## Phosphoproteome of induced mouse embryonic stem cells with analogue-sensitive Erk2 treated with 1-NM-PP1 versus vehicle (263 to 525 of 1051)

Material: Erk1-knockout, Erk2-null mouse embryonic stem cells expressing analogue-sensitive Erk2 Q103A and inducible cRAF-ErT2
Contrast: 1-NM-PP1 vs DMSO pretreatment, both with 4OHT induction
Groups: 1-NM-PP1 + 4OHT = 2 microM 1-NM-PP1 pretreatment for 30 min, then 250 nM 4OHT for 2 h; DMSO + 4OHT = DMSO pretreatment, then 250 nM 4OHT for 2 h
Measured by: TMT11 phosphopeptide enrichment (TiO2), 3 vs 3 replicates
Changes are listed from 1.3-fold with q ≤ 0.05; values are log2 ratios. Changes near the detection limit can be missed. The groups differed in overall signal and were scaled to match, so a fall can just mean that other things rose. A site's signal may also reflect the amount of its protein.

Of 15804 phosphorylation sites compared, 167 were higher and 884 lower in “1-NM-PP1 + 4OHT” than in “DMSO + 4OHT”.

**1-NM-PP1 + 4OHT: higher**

| gene name | residue | accession | log2 ratio | consistent replicates |
| --- | --- | --- | --- | --- |
| Pphln1 | S147 | Q8K2H1 | +0.5 | 3/3 |
| Slain2 | S434 | Q8CI08 | +0.5 | 3/3 |
| Nsmce4a | S375 | G3XA30 | +0.5 | 3/3 |
| Mycbp2 | S2884 | Q7TPH6 | +0.5 | 3/3 |
| Ppp1r14a | S26 | Q91VC7 | +0.5 | 3/3 |
| Ranbp2 | S2294 | Q9ERU9 | +0.5 | 3/3 |
| Mta1 | S576 | Q8K4B0 | +0.5 | 3/3 |
| Brwd1 | S1890 | Q921C3 | +0.5 | 3/3 |
| Map7d1 | S401 | A2AJI0 | +0.5 | 3/3 |
| Erc1 | S21 | Q99MI1 | +0.5 | 3/3 |
| Sema4b | S780 | Q62179 | +0.5 | 3/3 |
| Eif3b | S123 | Q8JZQ9 | +0.5 | 3/3 |
| Tle1 | S284 | Q62440 | +0.5 | 3/3 |
| Znf532 | S297 | Q6NXK2 | +0.5 | 3/3 |
| Chd8 | S1997 | Q09XV5 | +0.5 | 3/3 |
| Atxn2l | S337 | Q7TQH0 | +0.5 | 3/3 |
| Sall1 | S853 | Q9ER74 | +0.5 | 3/3 |
| Sbf2 | S1083 | E9PXF8 | +0.5 | 3/3 |
| Ints12 | S126 | Q9D168 | +0.5 | 3/3 |
| Dbf4 | S396 | Q9QZ41 | +0.5 | 3/3 |
| Cep131 | S481 | Q62036 | +0.5 | 3/3 |
| Osbpl10 | S32 | S4R1M9 | +0.5 | 3/3 |
| Vrk3 | S115 | Q8K3G5 | +0.5 | 3/3 |
| Brca1 | S313 | P48754 | +0.5 | 3/3 |
| Atrx | S801 | Q61687 | +0.5 | 3/3 |
| Eef2k | S73 | O08796 | +0.5 | 3/3 |
| Dnttip1 | S160 | Q99LB0 | +0.4 | 3/3 |
| Tmpo | T159 | Q61033 | +0.4 | 3/3 |
| Zc3h4 | S1270 | Q6ZPZ3 | +0.4 | 3/3 |
| Mga | S2067 | A2AWL7 | +0.4 | 3/3 |
| Kdm3b | S557 | Q6ZPY7 | +0.4 | 3/3 |
| Slx4ip | S268 | Q9D7Y9 | +0.4 | 3/3 |
| Thumpd1 | S8 | Q99J36 | +0.4 | 3/3 |
| Mtmr7 | S601 | Q9Z2C9 | +0.4 | 3/3 |
| Ranbp2 | T2295 | Q9ERU9 | +0.4 | 3/3 |
| ZNF740 | S44 | Q8NDX6 | +0.4 | 3/3 |

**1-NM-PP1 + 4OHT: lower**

| gene | residue | accession | log2 ratio | consistent replicates |
| --- | --- | --- | --- | --- |
| Raf1 | S43 | Q99N57 | -1.6 | 3/3 |
| Mprip | S617 | P97434 | -1.6 | 3/3 |
| Zc3h11a | S741 | Q6NZF1 | -1.6 | 3/3 |
| OXR1 | S204 | Q8N573 | -1.6 | 3/3 |
| Zc3h11a | S289 | Q6NZF1 | -1.6 | 3/3 |
| Irf2bpl | S69 | Q8K3X4 | -1.6 | 3/3 |
| Syn1 | S67 | O88935 | -1.6 | 3/3 |
| Tom1 | S180 | O88746 | -1.6 | 3/3 |
| Tulp3 | S167 | O88413 | -1.6 | 3/3 |
| Eif4b | T420 | Q8BGD9 | -1.6 | 3/3 |
| Gtse1 | T71 | Q8R080 | -1.6 | 3/3 |
| Zc3h14 | S132 | Q8BJ05 | -1.6 | 3/3 |
| Lmtk2 | S788 | Q3TYD6 | -1.6 | 3/3 |
| Adgre5 | S816 | Q9Z0M6 | -1.6 | 3/3 |
| Hyls1 | S305 | Q9CXX0 | -1.6 | 3/3 |
| Gtse1 | S311 | Q8R080 | -1.6 | 3/3 |
| Itgam | S634 | P05555 | -1.5 | 3/3 |
| Ulk1 | S614 | O70405 | -1.5 | 3/3 |
| Gtse1 | S493 | Q8R080 | -1.5 | 3/3 |
| Nufip2 | T628 | Q5F2E7 | -1.5 | 3/3 |
| Znf638 | S381 | Q61464 | -1.5 | 3/3 |
| Pdlim5 | S228 | Q8CI51 | -1.5 | 3/3 |
| Phf23 | S124 | Q8BSN5 | -1.5 | 3/3 |
| Cttnbp2nl | S567 | Q99LJ0 | -1.5 | 3/3 |
| HNRNPH1/HNRNPH2 | S104 | P31943 | -1.5 | 3/3 |
| Shroom3 | S1162 | Q9QXN0 | -1.5 | 3/3 |
| Phf20 | S332 | Q8BLG0 | -1.5 | 3/3 |
| Gtse1 | S73 | Q8R080 | -1.5 | 3/3 |
| Ripk2 | S412 | P58801 | -1.5 | 3/3 |
| Sf3b2 | S326 | Q3UJB0 | -1.5 | 3/3 |
| Tns3 | S745 | Q5SSZ5 | -1.5 | 3/3 |
| Gtse1 | S66 | Q8R080 | -1.5 | 3/3 |
| Nopchap1 | S66 | Q9CX66 | -1.5 | 3/3 |
| Clcc1 | S433 | Q99LI2 | -1.5 | 3/3 |
| Ddx17 | S520 | Q501J6 | -1.5 | 3/3 |
| Rbm3 | S135 | O89086 | -1.5 | 3/3 |
| ZFP36L1 | S92 | Q07352 | -1.5 | 3/3 |
| Washc4 | S7 | Q3UMB9 | -1.5 | 3/3 |
| Arhgef1 | S905 | Q61210 | -1.5 | 3/3 |
| Klf10 | S248 | O89091 | -1.5 | 3/3 |
| Arhgap35 | T1173 | Q91YM2 | -1.5 | 3/3 |
| RPS6KB1 | S441 | P23443 | -1.5 | 3/3 |
| Mybbp1a | T8 | Q7TPV4 | -1.4 | 3/3 |
| Zc3h11a | S740 | Q6NZF1 | -1.4 | 3/3 |
| Morc2a | S741 | Q69ZX6 | -1.4 | 3/3 |
| Irf2bpl | S644 | Q8K3X4 | -1.4 | 3/3 |
| Cct3 | S252 | P80318 | -1.4 | 3/3 |
| Knl1 | S60 | Q66JQ7 | -1.4 | 3/3 |
| PTGES3 | S5 | Q15185 | -1.4 | 3/3 |
| Relb | S552 | Q04863 | -1.4 | 3/3 |
| Erbb2 | S1108 | P70424 | -1.4 | 3/3 |
| Spc24 | S181 | Q9D083 | -1.4 | 3/3 |
| Plec | S4413 | Q9QXS1 | -1.4 | 3/3 |
| Vps35 | S7 | Q9EQH3 | -1.4 | 3/3 |
| Nab2 | S162 | Q61127 | -1.4 | 3/3 |
| Aspscr1 | T278 | Q8VBT9 | -1.4 | 3/3 |
| Gabpa | S303 | Q00422 | -1.4 | 3/3 |
| Tbc1d5 | S578 | Q80XQ2 | -1.4 | 3/3 |
| Otud5 | S426 | Q3U2S4 | -1.4 | 3/3 |
| Iws1 | S666 | Q8C1D8 | -1.4 | 3/3 |
| Herc1 | S2724 | E9PZP8 | -1.4 | 3/3 |
| Ahctf1 | S528 | Q8CJF7 | -1.4 | 3/3 |
| Rfx5 | S529 | Q9JL61 | -1.4 | 3/3 |
| Cbx5 | S93 | Q61686 | -1.4 | 3/3 |
| Plcg1 | S1248 | Q62077 | -1.4 | 3/3 |
| KIF3A | S687 | Q9Y496 | -1.4 | 3/3 |
| Aspscr1 | S279 | Q8VBT9 | -1.4 | 3/3 |
| Lmna | S407 | P48678 | -1.4 | 3/3 |
| Tp53bp1 | S1631 | P70399 | -1.4 | 3/3 |
| Tnks1bp1 | S976 | P58871 | -1.4 | 3/3 |
| OXR1 | S201 | Q8N573 | -1.4 | 3/3 |
| Iws1 | S667 | Q8C1D8 | -1.4 | 3/3 |
| Ift88 | S754 | Q61371 | -1.4 | 3/3 |
| Dync2li1 | S22 | Q8K0T2 | -1.4 | 3/3 |
| Plcb3 | S1105 | P51432 | -1.4 | 3/3 |
| Med12 | S1260 | A2AGH6 | -1.4 | 3/3 |
| Zfp36l2 | S127 | P23949 | -1.4 | 3/3 |
| Cttnbp2nl | S559 and/or S562 | Q99LJ0 | -1.4 | 3/3 |
| Rtn4 | S165 | Q99P72 | -1.4 | 3/3 |
| Adat2 | T10 | Q6P6J0 | -1.4 | 3/3 |
| Bod1l | S634 | E9Q6J5 | -1.4 | 3/3 |
| Bicra | S1089 | F8VPZ9 | -1.4 | 3/3 |
| Chek1 | S284 | O35280 | -1.4 | 3/3 |
| S100pbp | S294 | Q9D5K4 | -1.4 | 3/3 |
| Rtn4 | S167 | Q99P72 | -1.4 | 3/3 |
| Gtse1 | T76 | Q8R080 | -1.4 | 3/3 |
| Larp1 | T1048 | Q6ZQ58 | -1.4 | 3/3 |
| Ythdc1 | S118 | E9Q5K9 | -1.3 | 3/3 |
| Gabpa | S299 | Q00422 | -1.3 | 3/3 |
| Lmna | S406 | P48678 | -1.3 | 3/3 |
| Ahnak | S5629 | E9Q616 | -1.3 | 3/3 |
| Smg7 | S533 | Q5RJH6 | -1.3 | 3/3 |
| Serbp1 | S391 | Q9CY58 | -1.3 | 3/3 |
| Kif4 | S802 | P33174 | -1.3 | 3/3 |
| Elac2 | S732 | Q80Y81 | -1.3 | 3/3 |
| Herc1 | S2718 | E9PZP8 | -1.3 | 3/3 |
| Dmtn | S11 | Q9WV69 | -1.3 | 3/3 |
| Bub1 | S447 | O08901 | -1.3 | 3/3 |
| Lima1 | T597 | Q9ERG0 | -1.3 | 3/3 |
| Pdap1 | S178 | Q3UHX2 | -1.3 | 3/3 |
| EMC4 | S36 | Q5J8M3 | -1.3 | 3/3 |
| Zc3h11a | S750 | Q6NZF1 | -1.3 | 3/3 |
| Pom121 | S354 | Q8K3Z9 | -1.3 | 3/3 |
| Sh3bp1 | S677 | P55194 | -1.3 | 3/3 |
| Parg | S318 | O88622 | -1.3 | 3/3 |
| Tomm22 | S15 | Q9CPQ3 | -1.3 | 3/3 |
| Cdv3 | S95 | Q4VAA2 | -1.3 | 3/3 |
| Akap12 | S895 | Q9WTQ5 | -1.3 | 3/3 |
| Tnrc6a | S1804 | Q3UHK8 | -1.3 | 3/3 |
| Prr14l | S1053 | E9Q7C4 | -1.3 | 3/3 |
| Slmap | S148 | Q3URD3 | -1.3 | 3/3 |
| Huwe1 | S3663 | Q7TMY8 | -1.3 | 3/3 |
| Raf1 | S296 | Q99N57 | -1.3 | 3/3 |
| Srek1ip1 | S103 | Q4V9W2 | -1.3 | 3/3 |
| EPB41L1 | S540 | Q9H4G0 | -1.3 | 3/3 |
| Arid3a | S339 | Q62431 | -1.3 | 3/3 |
| Ranbp2 | T1526 | Q9ERU9 | -1.3 | 3/3 |
| Tp53bp1 | T1635 | P70399 | -1.3 | 3/3 |
| Cmtr1 | T29 | Q9DBC3 | -1.3 | 3/3 |
| Dtl | S484 | Q3TLR7 | -1.3 | 3/3 |
| Tbc1d1 | S489 | Q60949 | -1.3 | 3/3 |
| Zfyve16 | S888 | Q80U44 | -1.3 | 3/3 |
| Top2a | S1419 | Q01320 | -1.3 | 3/3 |
| Raf1 | S642 | Q99N57 | -1.3 | 3/3 |
| RPS6 | S244 | P62753 | -1.3 | 3/3 |
| Lpin3 | S408 | Q99PI4 | -1.3 | 3/3 |
| Phka2 | S735 | Q8BWJ3 | -1.3 | 3/3 |
| Cfap36 | S85 | Q8C6E0 | -1.3 | 3/3 |
| Eif4b | S497 | Q8BGD9 | -1.3 | 3/3 |
| MYCBP2 | S3478 | O75592 | -1.3 | 3/3 |
| Afdn | S188 | Q9QZQ1 | -1.3 | 3/3 |
| Fam114a2 | S119 | Q8VE88 | -1.2 | 3/3 |
| RPS6 | T241 | P62753 | -1.2 | 3/3 |
| Fkbp15 | S14 | Q6P9Q6 | -1.2 | 3/3 |
| Phf2 | S1057 | Q9WTU0 | -1.2 | 3/3 |
| Rps6ka1 | S369 | P18653 | -1.2 | 3/3 |
| Shroom3 | S1161 | Q9QXN0 | -1.2 | 3/3 |
| Rab11fip5 | S541 | Q8R361 | -1.2 | 3/3 |
| Ubxn2a | S54 | Q99KJ0 | -1.2 | 3/3 |
| Igf2r | S2476 | Q07113 | -1.2 | 3/3 |
| Eif3b | S111 | Q8JZQ9 | -1.2 | 3/3 |
| Dnajc6 | S591 | Q80TZ3 | -1.2 | 3/3 |
| Usp15 | T237 | Q8R5H1 | -1.2 | 3/3 |
| Def6 | S597 | Q8C2K1 | -1.2 | 3/3 |
| Tfcp2l1 | S146 | Q3UNW5 | -1.2 | 3/3 |
| Kat6b | S359 | Q8BRB7 | -1.2 | 3/3 |
| Mdc1 | S157 | Q5PSV9 | -1.2 | 3/3 |
| Hic2 | S166 | Q9JLZ6 | -1.2 | 3/3 |
| Knl1 | S796 | Q66JQ7 | -1.2 | 3/3 |
| Ptbp1 | S52 | P17225 | -1.2 | 3/3 |
| Rbm26 | S621 | Q6NZN0 | -1.2 | 3/3 |
| Prrc2a | S454 | Q7TSC1 | -1.2 | 3/3 |
| Tmem131 | S1857 | O70472 | -1.2 | 3/3 |
| Gclm | S59 | O09172 | -1.2 | 3/3 |
| Ppp1r18 | S224 | Q8BQ30 | -1.2 | 3/3 |
| Spen | S1283 | Q62504 | -1.2 | 3/3 |
| Tle4 | S222 | Q62441 | -1.2 | 3/3 |
| Dnmt3b | S167 | O88509 | -1.2 | 3/3 |
| Brwd1 | S1894 | Q921C3 | -1.2 | 3/3 |
| Palld | S1126 and/or S1129 | Q9ET54 | -1.2 | 3/3 |
| ACLY | S455 | P53396 | -1.2 | 3/3 |
| Map1b | S989 and/or S992 | P14873 | -1.2 | 3/3 |
| Eif3a | S584 | P23116 | -1.2 | 3/3 |
| ARK2N | S66 | Q96B23 | -1.2 | 3/3 |
| Brwd1 | S1889 | Q921C3 | -1.2 | 3/3 |
| Nelfa | S363 | Q8BG30 | -1.2 | 3/3 |
| Camsap3 | S555 | Q80VC9 | -1.2 | 3/3 |
| N4bp2 | S1051 | F8VQG7 | -1.2 | 3/3 |
| Skt | S1557 | A2AQ25 | -1.2 | 3/3 |
| Atg2b | S381 | Q80XK6 | -1.2 | 3/3 |
| Ubxn2b | T59 | Q0KL01 | -1.2 | 3/3 |
| Znf280d | S145 | Q68FE8 | -1.2 | 3/3 |
| Arid4b | S666 | A2CG63 | -1.2 | 3/3 |
| Dlc1 | S433 | Q9R0Z9 | -1.2 | 3/3 |
| JUN/JUND | S73 | P05412 | -1.2 | 3/3 |
| Camsap3 | S362 | Q80VC9 | -1.2 | 3/3 |
| Birc6 | S584 | O88738 | -1.2 | 3/3 |
| Plekhg3 | S606 | Q4VAC9 | -1.2 | 3/3 |
| Rnf17 | S381 | Q99MV7 | -1.2 | 3/3 |
| Msh6 | S60 | P54276 | -1.2 | 3/3 |
| OXR1 | S202 | Q8N573 | -1.2 | 3/3 |
| Bod1l | S637 | E9Q6J5 | -1.2 | 3/3 |
| LARP1 | T782 | Q6PKG0 | -1.2 | 3/3 |
| Lca5 | S537 and/or S543 | Q80ST9 | -1.1 | 3/3 |
| Cast | T467 | P51125 | -1.1 | 3/3 |
| RPS6 | S242 | P62753 | -1.1 | 3/3 |
| Nop9 | S632 | Q8BMC4 | -1.1 | 3/3 |
| Rtkn2 | S564 | Q14B46 | -1.1 | 3/3 |
| Hspb8 | S87 | Q9JK92 | -1.1 | 3/3 |
| Sub1 | S55 | P11031 | -1.1 | 3/3 |
| Sqstm1 | T271 | Q64337 | -1.1 | 3/3 |
| Akap12 | S892 | Q9WTQ5 | -1.1 | 3/3 |
| Hyls1 | S307 | Q9CXX0 | -1.1 | 3/3 |
| Gtse1 | S68 | Q8R080 | -1.1 | 3/3 |
| Fubp3 | T350 | Q3TIX6 | -1.1 | 3/3 |
| Ints3 | S1033 | Q7TPD0 | -1.1 | 3/3 |
| Pakap | S964 | O54931 | -1.1 | 3/3 |
| Pcif1 | T150 | P59114 | -1.1 | 3/3 |
| Hic2 | S162 | Q9JLZ6 | -1.1 | 3/3 |
| Acaca | S23 | Q5SWU9 | -1.1 | 3/3 |
| Dync1li1 | T513 | Q8R1Q8 | -1.1 | 3/3 |
| Aspscr1 | S284 | Q8VBT9 | -1.1 | 3/3 |
| Mta1 | S522 | Q8K4B0 | -1.1 | 3/3 |
| Zfyve9 | S28 | A2A8R0 | -1.1 | 3/3 |
| Ank2 | S3888 | Q8C8R3 | -1.1 | 3/3 |
| Phf20 | S519 | Q8BLG0 | -1.1 | 3/3 |
| Dst | S2241 | Q91ZU6 | -1.1 | 3/3 |
| Gigyf2 | S30 | Q6Y7W8 | -1.1 | 3/3 |
| Ubap2l | S879 | Q80X50 | -1.1 | 3/3 |
| Med26 | S458 | Q7TN02 | -1.1 | 3/3 |
| Cobl | S538 | Q5NBX1 | -1.1 | 3/3 |
| Tacc3 | S71 | Q9JJ11 | -1.1 | 3/3 |
| Lima1 | S602 | Q9ERG0 | -1.1 | 3/3 |
| Tpi1 | S80 | P17751 | -1.1 | 3/3 |
| Mybbp1a | T14 | Q7TPV4 | -1.1 | 3/3 |
| Mrtfb | S225 | P59759 | -1.1 | 3/3 |
| Mrtfb | S913 | P59759 | -1.1 | 3/3 |
| Hspbp1 | S349 | Q99P31 | -1.1 | 3/3 |
| MTSS1 | S322 | O43312 | -1.1 | 3/3 |
| Erc1 | S37 | Q99MI1 | -1.1 | 3/3 |
| Aspm | S373 | Q8CJ27 | -1.1 | 3/3 |
| Cmtr1 | S27 | Q9DBC3 | -1.1 | 3/3 |
| Mki67 | S125 | E9PVX6 | -1.1 | 3/3 |
| Iqsec1 | S108 | Q8R0S2 | -1.1 | 3/3 |
| Gli1 | S1001 | P47806 | -1.1 | 3/3 |
| Ninl | S896 | Q6ZQ12 | -1.1 | 3/3 |
| Akap12 | S890 | Q9WTQ5 | -1.1 | 3/3 |